l(2)tid, DnaJ homolog l(2)tid, mitochondrial, Drosophila melanogaster

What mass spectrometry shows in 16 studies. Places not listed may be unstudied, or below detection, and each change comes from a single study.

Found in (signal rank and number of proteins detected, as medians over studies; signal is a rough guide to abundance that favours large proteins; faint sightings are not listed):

- testis | no. 440 of 5700 (1 study)
- flight muscle | no. 720 of 2200 (1 study)
- embryo | no. 880 of 1600 (1 study)
- whole body | no. 1600 of 3100 (3 studies, 1100 to 2100)
- head | no. 2100 of 5300 (3 studies, 530 to 2600)
- larva | no. 2400 of 5100 (2 studies, 2100 to 2800)
- S2R+ cells | no. 2300 of 4200 (1 study)
- prepupa | no. 3000 of 6900 (1 study)

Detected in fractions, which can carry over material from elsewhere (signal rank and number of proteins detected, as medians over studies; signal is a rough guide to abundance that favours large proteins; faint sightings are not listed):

- L2-4 cells, final pellet | no. 670 of 3300 (1 study)
- S2 cells, lipid droplets | no. 980 of 4100 (1 study)
- embryo, nucleus | no. 980 of 3600 (1 study)

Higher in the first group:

- P. entomophila infection (16 h) vs uninfected [dissected guts of adult female Drosophila melanogaster]: 1.6x (n=5)

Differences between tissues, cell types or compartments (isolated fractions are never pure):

- jump muscle vs flight muscle [Drosophila melanogaster]: 3.8x lower (n=2)